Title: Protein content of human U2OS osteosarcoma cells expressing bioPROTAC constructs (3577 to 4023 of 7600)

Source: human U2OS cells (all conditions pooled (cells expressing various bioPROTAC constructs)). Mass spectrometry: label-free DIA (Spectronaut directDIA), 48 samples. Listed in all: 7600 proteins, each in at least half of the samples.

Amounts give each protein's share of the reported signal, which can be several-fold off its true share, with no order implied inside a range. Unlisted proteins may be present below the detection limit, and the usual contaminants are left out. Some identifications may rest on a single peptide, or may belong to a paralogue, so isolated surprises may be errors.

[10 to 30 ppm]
4-aminobutyrate aminotransferase, mitochondrial (ABAT) [P80404]; Lysophosphatidylserine lipase ABHD12 (ABHD12) [Q8N2K0]; Activator of basal transcription 1 (ABT1) [Q9ULW3]; 3-ketoacyl-CoA thiolase, peroxisomal (ACAA1) [P09110]; Acyl-CoA-binding domain-containing protein 7 (ACBD7) [Q8N6N7]; Acyl-coenzyme A thioesterase 13 (ACOT13) [Q9NPJ3]; Actin-related protein 5 (ACTR5) [Q9H9F9]; Disintegrin and metalloproteinase domain-containing protein 17 (ADAM17) [P78536]; 2-aminoethanethiol dioxygenase (ADO) [Q96SZ5].
A-kinase anchor protein 9 (AKAP9) [Q99996]; RAC-gamma serine/threonine-protein kinase (AKT3) [Q9Y243]; Chitobiosyldiphosphodolichol beta-mannosyltransferase (ALG1) [Q9BT22]; Dolichyl-phosphate beta-glucosyltransferase (ALG5) [Q9Y673]; Alpha-1,2-mannosyltransferase ALG9 (ALG9) [Q9H6U8]; Amphoterin-induced protein 2 (AMIGO2) [Q86SJ2]; tRNA endonuclease ANKZF1 (ANKZF1) [Q9H8Y5]; Methylthioribulose-1-phosphate dehydratase (APIP) [Q96GX9]; Serine/threonine-protein kinase A-Raf (ARAF) [P10398].
Arf-GAP with Rho-GAP domain, ANK repeat and PH domain-containing protein 1 (ARAP1) [Q96P48]; ADP-ribosylation factor 6 (ARF6) [P62330]; Rho guanine nucleotide exchange factor 7 (ARHGEF7) [Q14155]; E3 ubiquitin-protein ligase ARIH2 (ARIH2) [O95376]; ADP-ribosylation factor-like protein 15 (ARL15) [Q9NXU5]; ADP-ribosylation factor-like protein 6-interacting protein 1 (ARL6IP1) [Q15041]; Activating signal cointegrator 1 complex subunit 2 (ASCC2) [Q9H1I8]; Probable bifunctional dTTP/UTP pyrophosphatase/methyltransferase protein (ASMTL) [O95671]; Autophagy protein 5 (ATG5) [Q9H1Y0].
V-type proton ATPase subunit D (ATP6V1D) [Q9Y5K8]; Aurora kinase A (AURKA) [O14965]; Bromodomain adjacent to zinc finger domain protein 2A (BAZ2A) [Q9UIF9]; Breast cancer anti-estrogen resistance protein 1 (BCAR1) [P56945]; Mitochondrial chaperone BCS1 (BCS1L) [Q9Y276]; Biogenesis of lysosome-related organelles complex 1 subunit 1 (BLOC1S1) [P78537]; Polycomb complex protein BMI-1 (BMI1) [P35226]; Biorientation of chromosomes in cell division protein 1-like 1 (BOD1L1) [Q8NFC6]; BLOC-1-related complex subunit 7 (BORCS7) [Q96B45].
Nucleosome-remodeling factor subunit BPTF (BPTF) [Q12830]; Lys-63-specific deubiquitinase BRCC36 (BRCC3) [P46736]; BRO1 domain-containing protein BROX (BROX) [Q5VW32]; Peregrin (BRPF1) [P55201]; BSD domain-containing protein 1 (BSDC1) [Q9NW68]; UPF0696 protein C11orf68 (C11orf68) [Q9H3H3]; Uncharacterized protein C14orf119 (C14orf119) [Q9NWQ9]; UPF0235 protein C15orf40 (C15orf40) [Q8WUR7]; Uncharacterized protein C1orf198 (C1orf198) [Q9H425].
Complement component 1 Q subcomponent-binding protein, mitochondrial (C1QBP) [Q07021]; UPF0489 protein C5orf22 (C5orf22) [Q49AR2]; Uncharacterized protein C8orf88 (C8orf88) [P0DMB2]; Carbonic anhydrase 2 (CA2) [P00918]; Caspase activity and apoptosis inhibitor 1 (CAAP1) [Q9H8G2]; Calcium/calmodulin-dependent protein kinase type 1 (CAMK1) [Q14012]; Caspase recruitment domain-containing protein 10 (CARD10) [Q9BWT7]; Caspase-8 (CASP8) [Q14790]; Coiled-coil and C2 domain-containing protein 1A (CC2D1A) [Q6P1N0].
Coiled-coil and C2 domain-containing protein 1B (CC2D1B) [Q5T0F9]; G1/S-specific cyclin-D2 (CCND2) [P30279]; CD276 antigen (CD276) [Q5ZPR3]; Centromere protein H (CENPH) [Q9H3R5]; Centromere protein X (CENPX) [A8MT69]; Centrosomal protein of 55 kDa (CEP55) [Q53EZ4]; Chromodomain-helicase-DNA-binding protein 2 (CHD2) [O14647]; Chromodomain-helicase-DNA-binding protein 8 (CHD8) [Q9HCK8]; Rab proteins geranylgeranyltransferase component A 1 (CHM) [P24386].
Charged multivesicular body protein 6 (CHMP6) [Q96FZ7]; Chromosome transmission fidelity protein 18 homolog (CHTF18) [Q8WVB6]; Chloride intracellular channel protein 6 (CLIC6/CLIC5) [Q96NY7]; Polyribonucleotide 5'-hydroxyl-kinase Clp1 (CLP1) [Q92989]; ATP-dependent Clp protease proteolytic subunit, mitochondrial (CLPP) [Q16740]; N-acylneuraminate cytidylyltransferase (CMAS) [Q8NFW8]; Metal transporter CNNM3 (CNNM3) [Q8NE01]; CCR4-NOT transcription complex subunit 7 (CNOT7) [Q9UIV1]; COMM domain-containing protein 5 (COMMD5) [Q9GZQ3].
Catechol O-methyltransferase domain-containing protein 1 (COMTD1) [Q86VU5]; COP9 signalosome complex subunit 7b (COPS7B) [Q9H9Q2]; Atypical kinase COQ8B, mitochondrial (COQ8B) [Q96D53]; Cytochrome c oxidase copper chaperone (COX17) [Q14061]; Cyclic AMP-responsive element-binding protein 5 (CREB5) [Q02930]; Quinone oxidoreductase-like protein 1 (CRYZL1) [O95825]; Casein kinase I isoform gamma-3 (CSNK1G3) [Q9Y6M4]; Catenin alpha-2 (CTNNA2) [P26232]; Lysosomal protective protein (CTSA) [P10619].
Pre-mRNA-splicing factor CWC22 homolog (CWC22) [Q9HCG8]; Pre-mRNA-splicing factor CWC25 homolog (CWC25) [Q9NXE8]; Disabled homolog 2 (DAB2) [P98082]; Lipoamide acyltransferase component of branched-chain alpha-keto acid dehydrogenase complex, mitochondrial (DBT) [P11182]; DDB1- and CUL4-associated factor 12-like protein 1 (DCAF12L1) [Q5VU92]; DDB1- and CUL4-associated factor 7 (DCAF7) [P61962]; DDB1- and CUL4-associated factor 8-like protein 2 (DCAF8L2) [P0C7V8]; Dephospho-CoA kinase domain-containing protein (DCAKD) [Q8WVC6]; mRNA-decapping enzyme 1B (DCP1B) [Q8IZD4].
m7GpppX diphosphatase (DCPS) [Q96C86]; Probable ATP-dependent RNA helicase DDX28 (DDX28) [Q9NUL7]; ATP-dependent RNA helicase DDX51 (DDX51) [Q8N8A6]; Probable ATP-dependent RNA helicase DDX59 (DDX59) [Q5T1V6]; Derlin-1 (DERL1) [Q9BUN8]; Decreased expression in renal and prostate cancer protein (DERPC) [P0CG12]; Diacylglycerol O-acyltransferase 1 (DGAT1) [O75907]; Diacylglycerol kinase zeta (DGKZ) [Q13574]; Probable ATP-dependent RNA helicase DHX37 (DHX37) [Q8IY37].
Protein diaphanous homolog 3 (DIAPH3) [Q9NSV4]; Disks large homolog 5 (DLG5) [Q8TDM6]; Distal membrane-arm assembly complex protein 2 (DMAC2) [Q9NW81]; DnaJ homolog subfamily B member 5 (DNAJB5) [O75953]; DnaJ homolog subfamily C member 1 (DNAJC1) [Q96KC8]; DnaJ homolog subfamily C member 21 (DNAJC21) [Q5F1R6]; Diphthine methyl ester synthase (DPH5) [Q9H2P9]; Dihydropyrimidinase-related protein 4 (DPYSL4) [O14531]; Kinetochore-associated protein DSN1 homolog (DSN1) [Q9H410].
Denticleless protein homolog (DTL) [Q9NZJ0]; E3 ubiquitin-protein ligase DTX3L (DTX3L) [Q8TDB6]; tRNA-dihydrouridine(47) synthase [NAD(P)(+)]-like (DUS3L) [Q96G46]; Dynein light chain 2, cytoplasmic (DYNLL2) [Q96FJ2]; Dynein light chain roadblock-type 1 (DYNLRB1) [Q9NP97]; Egl nine homolog 1 (EGLN1) [Q9GZT9]; Histone-lysine N-methyltransferase EHMT1 (EHMT1) [Q9H9B1]; Histone-lysine N-methyltransferase EHMT2 (EHMT2) [Q96KQ7]; ER membrane protein complex subunit 10 (EMC10) [Q5UCC4].
ER membrane protein complex subunit 3 (EMC3) [Q9P0I2]; ER membrane protein complex subunit 6 (EMC6) [Q9BV81]; Histone acetyltransferase p300 (EP300) [Q09472]; Epsin-1 (EPN1) [Q9Y6I3]; DNA excision repair protein ERCC-1 (ERCC1) [P07992]; DNA repair endonuclease XPF (ERCC4) [Q92889]; Endoplasmic reticulum-Golgi intermediate compartment protein 3 (ERGIC3) [Q9Y282]; 3'-5' exoribonuclease 1 (ERI1) [Q8IV48]; Erlin-1 (ERLIN1) [O75477].
Separin (ESPL1) [Q14674]; Protein C-ets-1 (ETS1) [P14921]; Oxaloacetate tautomerase FAHD1, mitochondrial (FAHD1) [Q6P587]; Constitutive coactivator of peroxisome proliferator-activated receptor gamma (FAM120B) [Q96EK7]; Protein FAM210A (FAM210A) [Q96ND0]; Protein FAM3C (FAM3C) [Q92520]; Phenylalanine--tRNA ligase, mitochondrial (FARS2) [O95363]; Phenylalanine--tRNA ligase alpha subunit (FARSA) [Q9Y285]; F-box only protein 30 (FBXO30) [Q8TB52].
Ferredoxin-2, mitochondrial (FDX2) [Q6P4F2]; FAD synthase (FLAD1) [Q8NFF5]; FLYWCH family member 2 (FLYWCH2) [Q96CP2]; Formin-binding protein 1 (FNBP1) [Q96RU3]; Fibronectin type III domain-containing protein 3B (FNDC3B) [Q53EP0]; FAD-dependent oxidoreductase domain-containing protein 1 (FOXRED1) [Q96CU9]; GH3 domain-containing protein (GHDC) [Q8N2G8]; Ganglioside GM2 activator (GM2A) [P17900]; Glucocorticoid modulatory element-binding protein 1 (GMEB1) [Q9Y692].
Geminin (GMNN) [O75496]; Nucleolar GTP-binding protein 2 (GNL2) [Q13823]; Golgi integral membrane protein 4 (GOLIM4) [O00461]; GPI-anchor transamidase component GPAA1 (GPAA1) [O43292]; G patch domain-containing protein 8 (GPATCH8) [Q9UKJ3]; Beta-adrenergic receptor kinase 1 (GRK2) [P25098]; Eukaryotic peptide chain release factor GTP-binding subunit ERF3B (GSPT2) [Q8IYD1]; Glutathione S-transferase kappa 1 (GSTK1) [Q9Y2Q3]; Glutathione S-transferase Mu 3 (GSTM3) [P21266].
General transcription factor IIH subunit 2 (GTF2H2) [Q13888]; Gametocyte-specific factor 1 (GTSF1) [Q8WW33]; Histone deacetylase 3 (HDAC3) [O15379]; Protein deacetylase HDAC6 (HDAC6) [Q9UBN7]; Histone deacetylase 7 (HDAC7) [Q8WUI4]; Lymphoid-specific helicase (HELLS) [Q9NRZ9]; 3-hydroxyisobutyrate dehydrogenase, mitochondrial (HIBADH) [P31937]; Huntingtin-interacting protein 1 (HIP1) [O00291]; Hsp70-binding protein 1 (HSPBP1) [Q9NZL4].
Immediate early response 3-interacting protein 1 (IER3IP1) [Q9Y5U9]; Inhibitor of nuclear factor kappa-B kinase subunit beta (IKBKB) [O14920]; Inosine-5'-monophosphate dehydrogenase 1 (IMPDH1) [P20839]; Immortalization up-regulated protein (IMUP) [Q9GZP8]; Inhibitor of growth protein 3 (ING3) [Q9NXR8]; Integrator complex subunit 11 (INTS11) [Q5TA45]; Integrator complex subunit 2 (INTS2) [Q9H0H0]; Integrator complex subunit 3 (INTS3) [Q68E01]; Importin-11 (IPO11) [Q9UI26].
Interleukin-1 receptor-associated kinase 1 (IRAK1) [P51617]; Interferon-stimulated 20 kDa exonuclease-like 2 (ISG20L2) [Q9H9L3]; Inositol-tetrakisphosphate 1-kinase (ITPK1) [Q13572]; Protein ITPRID2 (ITPRID2) [P28290]; Influenza virus NS1A-binding protein (IVNS1ABP) [Q9Y6Y0]; Junctional adhesion molecule C (JAM3) [Q9BX67]; Kelch repeat and BTB domain-containing protein 2 (KBTBD2) [Q8IY47]; Lysine-specific demethylase 4A (KDM4A) [O75164]; Kelch-like ECH-associated protein 1 (KEAP1) [Q14145].
KH homology domain-containing protein 4 (KHDC4) [Q7Z7F0]; Kinesin-like protein KIF3A (KIF3A) [Q9Y496]; Kinesin-like protein KIF3B (KIF3B) [O15066]; DNA/RNA-binding protein KIN17 (KIN) [O60870]; Krueppel-like factor 16 (KLF16) [Q9BXK1]; Outer kinetochore KNL1 complex subunit KNL1 (KNL1) [Q8NG31]; Laminin subunit alpha-4 (LAMA4) [Q16363]; Leucine carboxyl methyltransferase 1 (LCMT1) [Q9UIC8]; Legumain (LGMN) [Q99538].
Lipase maturation factor 2 (LMF2) [Q9BU23]; Leupaxin (LPXN) [O60711]; Volume-regulated anion channel subunit LRRC8C (LRRC8C) [Q8TDW0]; U6 snRNA-associated Sm-like protein LSm1 (LSM1) [O15116]; E3 ubiquitin-protein transferase MAEA (MAEA) [Q7L5Y9]; m-AAA protease-interacting protein 1, mitochondrial (MAIP1) [Q8WWC4]; Serine/threonine-protein kinase MARK2 (MARK2) [Q7KZI7]; Mitochondrial antiviral-signaling protein (MAVS) [Q7Z434]; Myc-associated zinc finger protein (MAZ) [P56270].
Multiple coagulation factor deficiency protein 2 (MCFD2) [Q8NI22]; Chromatin modification-related protein MEAF6 (MEAF6) [Q9HAF1]; Enoyl-[acyl-carrier-protein] reductase, mitochondrial (MECR) [Q9BV79]; Mediator of RNA polymerase II transcription subunit 15 (MED15) [Q96RN5]; Mediator of RNA polymerase II transcription subunit 29 (MED29) [Q9NX70]; Mediator of RNA polymerase II transcription subunit 4 (MED4) [Q9NPJ6]; Myocyte-specific enhancer factor 2D (MEF2D) [Q14814]; eEF1A lysine and N-terminal methyltransferase (METTL13) [Q8N6R0]; Lactadherin (MFGE8) [Q08431].
Alpha-1,3-mannosyl-glycoprotein 2-beta-N-acetylglucosaminyltransferase (MGAT1) [P26572]; Alpha-1,6-mannosyl-glycoprotein 2-beta-N-acetylglucosaminyltransferase (MGAT2) [Q10469]; Transport and Golgi organization protein 1 homolog (MIA3) [Q5JRA6]; Calcium uptake protein 1, mitochondrial (MICU1) [Q9BPX6]; Mitotic deacetylase-associated SANT domain protein (MIDEAS) [Q6PJG2]; Mitotic interactor and substrate of PLK1 (MISP) [Q8IVT2]; Microphthalmia-associated transcription factor (MITF) [O75030]; E3 ubiquitin-protein ligase makorin-2 (MKRN2) [Q9H000]; Protein ENL (MLLT1) [Q03111].
Adenylyltransferase and sulfurtransferase MOCS3 (MOCS3) [O95396]; Protein MON2 homolog (MON2) [Q7Z3U7]; Mannose-6-phosphate isomerase (MPI) [P34949]; 55 kDa erythrocyte membrane protein (MPP1) [Q00013]; Myosin phosphatase Rho-interacting protein (MPRIP) [Q6WCQ1]; Methylthioribose-1-phosphate isomerase (MRI1) [Q9BV20]; Maestro heat-like repeat-containing protein family member 1 (MROH1) [Q8NDA8]; Large ribosomal subunit protein bL32m (MRPL32) [Q9BYC8]; Large ribosomal subunit protein uL29m (MRPL47) [Q9HD33].
Small ribosomal subunit protein mS34 (MRPS34) [P82930]; Methenyltetrahydrofolate synthase domain-containing protein (MTHFSD) [Q2M296]; Phosphatidylinositol-3,5-bisphosphate 3-phosphatase MTMR6 (MTMR6) [Q9Y217]; Myelin expression factor 2 (MYEF2) [Q9P2K5]; Unconventional myosin-XVIIIa (MYO18A) [Q92614]; Nucleus accumbens-associated protein 1 (NACC1) [Q96RE7]; NAD kinase 2, mitochondrial (NADK2) [Q4G0N4]; Condensin-2 complex subunit D3 (NCAPD3) [P42695]; Condensin-2 complex subunit G2 (NCAPG2) [Q86XI2].
Neutral cholesterol ester hydrolase 1 (NCEH1) [Q6PIU2]; Necdin (NDN) [Q99608]; NADH dehydrogenase [ubiquinone] 1 alpha subcomplex subunit 11 (NDUFA11) [Q86Y39]; NADH dehydrogenase [ubiquinone] 1 beta subcomplex subunit 5, mitochondrial (NDUFB5) [O43674]; NADH dehydrogenase [ubiquinone] iron-sulfur protein 2, mitochondrial (NDUFS2) [O75306]; NADH dehydrogenase [ubiquinone] flavoprotein 3, mitochondrial (NDUFV3) [P56181]; Nucleolus and neural progenitor protein (NEPRO) [Q6NW34]; Sialidase-1 (NEU1) [Q99519]; NFATC2-interacting protein (NFATC2IP) [Q8NCF5].
NF-X1-type zinc finger protein NFXL1 (NFXL1) [Q6ZNB6]; Nuclear transcription factor Y subunit gamma (NFYC) [Q13952]; Na(+)/H(+) exchange regulatory cofactor NHE-RF2 (NHERF2) [Q15599]; Nischarin (NISCH) [Q9Y2I1]; Putative nucleoside diphosphate kinase (NME2P1) [O60361]; Glycylpeptide N-tetradecanoyltransferase 2 (NMT2) [O60551]; Nucleolar protein 4-like (NOL4L) [Q96MY1]; Nurim (NRM) [Q8IXM6]; Histone-lysine N-methyltransferase NSD2 (NSD2) [O96028].
Histone-lysine N-methyltransferase NSD3 (NSD3) [Q9BZ95]; Protein FAN (NSMAF) [Q92636]; 5'(3')-deoxyribonucleotidase, cytosolic type (NT5C) [Q8TCD5]; 5'-nucleotidase domain-containing protein 3 (NT5DC3) [Q86UY8]; Protein N-terminal asparagine amidohydrolase (NTAN1) [Q96AB6]; Protein N-terminal glutamine amidohydrolase (NTAQ1) [Q96HA8]; Tudor-interacting repair regulator protein (NUDT16L1) [Q9BRJ7]; Diphosphoinositol polyphosphate phosphohydrolase 1 (NUDT3) [O95989]; Protein numb homolog (NUMB) [P49757].
Nuclear pore membrane glycoprotein 210 (NUP210) [Q8TEM1]; Nucleoporin NUP35 (NUP35) [Q8NFH5]; Nucleoporin NUP42 (NUP42) [O15504]; Oxysterol-binding protein-related protein 3 (OSBPL3) [Q9H4L5]; Prolyl 3-hydroxylase 3 (P3H3) [Q8IVL6]; p21-activated protein kinase-interacting protein 1 (PAK1IP1) [Q9NWT1]; Protein PALS1 (PALS1) [Q8N3R9]; Protein PAT1 homolog 1 (PATL1) [Q86TB9]; Pre-B-cell leukemia transcription factor-interacting protein 1 (PBXIP1) [Q96AQ6].
3-phosphoinositide-dependent protein kinase 1 (PDPK1) [O15530]; p53 and DNA damage-regulated protein 1 (PDRG1) [Q9NUG6]; 6-phosphofructo-2-kinase/fructose-2,6-bisphosphatase 2 (PFKFB2) [O60825]; Glucose 1,6-bisphosphate synthase (PGM2L1) [Q6PCE3]; Phytanoyl-CoA hydroxylase-interacting protein (PHYHIP) [Q92561]; GPI-anchor transamidase (PIGK) [Q92643]; PIN2/TERF1-interacting telomerase inhibitor 1 (PINX1) [Q96BK5]; Phosphatidylinositol 4-phosphate 5-kinase type-1 alpha (PIP5K1A) [Q99755]; Pirin (PIR) [O00625].
Pleckstrin homology domain-containing family O member 2 (PLEKHO2) [Q8TD55]; Plastin-1 (PLS1) [Q14651]; Plexin-A1 (PLXNA1) [Q9UIW2]; Paraneoplastic antigen Ma1 (PNMA1) [Q8ND90]; DNA polymerase alpha subunit B (POLA2) [Q14181]; DNA polymerase beta (POLB) [P06746]; DNA-directed RNA polymerase II subunit RPB9 (POLR2I) [P36954]; DNA-directed RNA polymerase III subunit RPC2 (POLR3B) [Q9NW08]; Inorganic pyrophosphatase 2, mitochondrial (PPA2) [Q9H2U2].
Suppressor of SWI4 1 homolog (PPAN) [Q9NQ55]; RING-type E3 ubiquitin-protein ligase PPIL2 (PPIL2) [Q13356]; Serine/threonine-protein phosphatase 4 regulatory subunit 3A (PPP4R3A) [Q6IN85]; cAMP-dependent protein kinase type II-beta regulatory subunit (PRKAR2B) [P31323]; Protein arginine N-methyltransferase 3 (PRMT3) [O60678]; Protein arginine N-methyltransferase 7 (PRMT7) [Q9NVM4]; Pre-mRNA-processing factor 40 homolog B (PRPF40B) [Q6NWY9]; Phosphoribosyltransferase domain-containing protein 1 (PRTFDC1) [Q9NRG1]; Prostaglandin F2 receptor negative regulator (PTGFRN) [Q9P2B2].
Prostaglandin reductase 1 (PTGR1) [Q14914]; 6-pyruvoyl tetrahydrobiopterin synthase (PTS) [Q03393]; Peroxidasin homolog (PXDN) [Q92626]; Partner of Y14 and mago (PYM1) [Q9BRP8]; Glutaminyl-peptide cyclotransferase-like protein (QPCTL) [Q9NXS2]; Sulfhydryl oxidase 2 (QSOX2) [Q6ZRP7]; R3H domain-containing protein 2 (R3HDM2) [Q9Y2K5]; Ras-related protein Rab-21 (RAB21) [Q9UL25]; Ras-related protein Rab-27A (RAB27A) [P51159].
Ras-related protein Rab-6A (RAB6A) [P20340]; Rab GTPase-binding effector protein 2 (RABEP2) [Q9H5N1]; Rab GTPase-activating protein 1 (RABGAP1) [Q9Y3P9]; Rab5 GDP/GTP exchange factor (RABGEF1) [Q9UJ41]; Geranylgeranyl transferase type-2 subunit alpha (RABGGTA) [Q92696]; Rab-like protein 6 (RABL6) [Q3YEC7]; E3 ubiquitin-protein ligase RAD18 (RAD18) [Q9NS91]; Ral GTPase-activating protein subunit alpha-1 (RALGAPA1) [Q6GYQ0]; Ran-binding protein 3 (RANBP3) [Q9H6Z4].
Ras-related protein Rap-1A (RAP1A) [P62834]; Retinoblastoma-associated protein (RB1) [P06400]; E3 ubiquitin-protein ligase RBBP6 (RBBP6) [Q7Z6E9]; Retinoblastoma-like protein 1 (RBL1) [P28749]; Pre-mRNA-splicing factor RBM22 (RBM22) [Q9NW64]; RNA-binding motif protein, X-linked 2 (RBMX2) [Q9Y388]; Protein RER1 (RER1) [O15258]; Ret finger protein-like 4A (RFPL4A) [A6NLU0]; Mitochondrial Rho GTPase 1 (RHOT1) [Q8IXI2].
Rho family-interacting cell polarization regulator 1 (RIPOR1) [Q6ZS17]; Ribonuclease H2 subunit B (RNASEH2B) [Q5TBB1]; Rho-related GTP-binding protein RhoE (RND3) [P61587]; E3 ubiquitin-protein ligase RNF213 (RNF213) [Q63HN8]; Reactive oxygen species modulator 1 (ROMO1) [P60602]; X-linked retinitis pigmentosa GTPase regulator (RPGR) [Q92834]; Ribosomal protein eL22-like (RPL22L1) [Q6P5R6]; Ribonuclease P protein subunit p38 (RPP38) [P78345]; Regulatory-associated protein of mTOR (RPTOR) [Q8N122].
Protein Smaug homolog 2 (SAMD4B) [Q5PRF9]; SR-related and CTD-associated factor 4 (SCAF4) [O95104]; Syndecan-2 (SDC2) [P34741]; Stromal cell-derived factor 2 (SDF2) [Q99470]; SEC14-like protein 2 (SEC14L2) [O76054]; Protein transport protein Sec24A (SEC24A) [O95486]; Protein transport protein Sec24B (SEC24B) [O95487]; Protein transport protein Sec24D (SEC24D) [O94855]; Septin-5 (SEPTIN5) [Q99719].
Superkiller complex protein 2 (SKIC2) [Q15477]; Solute carrier family 12 member 7 (SLC12A7) [Q9Y666]; ADP/ATP translocase 1 (SLC25A4) [P12235]; Zinc transporter ZIP1 (SLC39A1) [Q9NY26]; Schlafen family member 5 (SLFN5) [Q08AF3]; Ribosome biogenesis protein SLX9 homolog (SLX9) [Q9NSI2]; Mothers against decapentaplegic homolog 4 (SMAD4) [Q13485]; Stromal membrane-associated protein 2 (SMAP2) [Q8WU79]; SWI/SNF-related matrix-associated actin-dependent regulator of chromatin subfamily A member 2 (SMARCA2) [P51531].
Structural maintenance of chromosomes protein 5 (SMC5) [Q8IY18]; Telomerase-binding protein EST1A (SMG6) [Q86US8]; Protein-lysine N-trimethyltransferase SMYD5 (SMYD5) [Q6GMV2]; SNARE-associated protein Snapin (SNAPIN) [O95295]; Small nuclear ribonucleoprotein Sm D1 (SNRPD1) [P62314]; Sorting nexin-7 (SNX7) [Q9UNH6]; Sorting nexin-9 (SNX9) [Q9Y5X1]; Sterol O-acyltransferase 1 (SOAT1) [P35610]; Spastin (SPAST) [Q9UBP0].
Spermatogenesis-associated serine-rich protein 2 (SPATS2) [Q86XZ4]; Cytospin-B (SPECC1) [Q5M775]; Msx2-interacting protein (SPEN) [Q96T58]; Sequestosome-1 (SQSTM1) [Q13501]; Splicing regulatory glutamine/lysine-rich protein 1 (SREK1) [Q8WXA9]; Protein SSXT (SS18) [Q15532]; Signal transducing adapter molecule 1 (STAM) [Q92783]; Stromal interaction molecule 1 (STIM1) [Q13586]; Store-operated calcium entry regulator STIMATE (STIMATE) [Q86TL2].
Serine/threonine-protein kinase 25 (STK25) [O00506]; Serine/threonine-protein kinase 3 (STK3) [Q13188]; Syntaxin-10 (STX10) [O60499]; Syntaxin-12 (STX12) [Q86Y82]; Syntaxin-4 (STX4) [Q12846]; SUN domain-containing protein 2 (SUN2) [Q9UH99]; Nesprin-1 (SYNE1) [Q8NF91]; Synaptojanin-1 (SYNJ1) [O43426]; TGF-beta-activated kinase 1 and MAP3K7-binding protein 2 (TAB2) [Q9NYJ8].
Translational activator of cytochrome c oxidase 1 (TACO1) [Q9BSH4]; Transcription initiation factor TFIID subunit 2 (TAF2) [Q6P1X5]; Serine/threonine-protein kinase TAO1 (TAOK1) [Q7L7X3]; Protein TASOR (TASOR) [Q9UK61]; Protein TASOR 2 (TASOR2) [Q5VWN6]; TBC1 domain family member 1 (TBC1D1) [Q86TI0]; TBC1 domain family member 10A (TBC1D10A) [Q9BXI6]; TBC1 domain family member 23 (TBC1D23) [Q9NUY8]; F-box-like/WD repeat-containing protein TBL1X (TBL1X) [O60907].
TRPM8 channel-associated factor 1 (TCAF1) [Q9Y4C2]; Telomere length regulation protein TEL2 homolog (TELO2) [Q9Y4R8]; Telomeric repeat-binding factor 2 (TERF2) [Q15554]; Testis-expressed protein 10 (TEX10) [Q9NXF1]; Testis-expressed protein 264 (TEX264) [Q9Y6I9]; Homeobox protein TGIF2LX (TGIF2LX) [Q8IUE1]; tRNA (32-2'-O)-methyltransferase regulator THADA (THADA) [Q6YHU6]; Probable tRNA(His) guanylyltransferase (THG1L) [Q9NWX6]; THO complex subunit 6 (THOC6) [Q86W42].
TLE family member 5 (TLE5) [Q08117]; Transmembrane protein 11, mitochondrial (TMEM11) [P17152]; Transmembrane protein 201 (TMEM201) [Q5SNT2]; Mechanosensitive cation channel TMEM63B (TMEM63B) [Q5T3F8]; TNFAIP3-interacting protein 1 (TNIP1) [Q15025]; Transportin-3 (TNPO3) [Q9Y5L0]; Target of EGR1 protein 1 (TOE1) [Q96GM8]; Tumor protein D53 (TPD52L1) [Q16890]; Protein-tyrosine sulfotransferase 2 (TPST2) [O60704].
Transformer-2 protein homolog alpha (TRA2A) [Q13595]; Trafficking protein particle complex subunit 2-like protein (TRAPPC2L) [Q9UL33]; Trafficking protein particle complex subunit 4 (TRAPPC4) [Q9Y296]; Tripartite motif-containing protein 5 (TRIM5) [Q9C035]; TRIO and F-actin-binding protein (TRIOBP) [Q9H2D6]; CCA tRNA nucleotidyltransferase 1, mitochondrial (TRNT1) [Q96Q11]; TSC22 domain family protein 4 (TSC22D4) [Q9Y3Q8]; Tetraspanin-6 (TSPAN6) [O43657]; Gamma-tubulin complex component 4 (TUBGCP4) [Q9UGJ1].
Dolichyl-diphosphooligosaccharide--protein glycosyltransferase subunit TUSC3 (TUSC3) [Q13454]; Twisted gastrulation protein homolog 1 (TWSG1) [Q9GZX9]; Uveal autoantigen with coiled-coil domains and ankyrin repeats (UACA) [Q9BZF9]; Ubiquitin-associated protein 2 (UBAP2) [Q5T6F2]; Ubiquitin-conjugating enzyme E2 A (UBE2A) [P49459]; UBX domain-containing protein 1 (UBXN1) [Q04323]; UBX domain-containing protein 6 (UBXN6) [Q9BZV1]; Upstream stimulatory factor 2 (USF2) [Q15853]; Ubiquitin carboxyl-terminal hydrolase 24 (USP24) [Q9UPU5].
Ubiquitin carboxyl-terminal hydrolase 42 (USP42) [Q9H9J4]; Ubiquitin carboxyl-terminal hydrolase 54 (USP54) [Q70EL1]; rRNA-processing protein UTP23 homolog (UTP23) [Q9BRU9]; Intermembrane lipid transfer protein VPS13C (VPS13C) [Q709C8]; Vacuolar protein sorting-associated protein 16 homolog (VPS16) [Q9H269]; Vacuolar protein sorting-associated protein 18 homolog (VPS18) [Q9P253]; Vacuolar protein sorting-associated protein 28 homolog (VPS28) [Q9UK41]; Vacuolar protein sorting-associated protein 37A (VPS37A) [Q8NEZ2]; Vacuolar protein sorting-associated protein 52 homolog (VPS52) [Q8N1B4].
Serine/threonine-protein kinase VRK2 (VRK2) [Q86Y07]; WW domain-containing adapter protein with coiled-coil (WAC) [Q9BTA9]; WASH complex subunit 2A (WASHC2A) [Q641Q2]; WD repeat and FYVE domain-containing protein 1 (WDFY1) [Q8IWB7]; WD repeat domain phosphoinositide-interacting protein 2 (WIPI2) [Q9Y4P8]; DNA repair protein complementing XP-C cells (XPC) [Q01831]; Transcriptional coactivator YAP1 (YAP1) [P46937]; Zinc finger and BTB domain-containing protein 10 (ZBTB10) [Q96DT7]; Zinc finger CCCH domain-containing protein 8 (ZC3H8) [Q8N5P1].
E3 ubiquitin-protein ligase ZFP91 (ZFP91) [Q96JP5]; Zinc finger protein 131 (ZNF131) [P52739]; Zinc finger protein 22 (ZNF22) [P17026]; Zinc finger protein 428 (ZNF428) [Q96B54]; Zinc finger protein 512 (ZNF512) [Q96ME7]; Zinc finger protein 792 (ZNF792) [Q3KQV3].